HAD superfamily hydrolase (NCU03173) in Neurospora crassa

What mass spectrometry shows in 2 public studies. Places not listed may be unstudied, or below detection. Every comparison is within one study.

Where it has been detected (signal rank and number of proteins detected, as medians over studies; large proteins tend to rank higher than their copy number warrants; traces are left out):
- cultured cells: no. 1400 of 3600 (1 study)
- mycelium: no. 1900 of 3600 (1 study)
- conidia: no. 2400 of 3600 (1 study)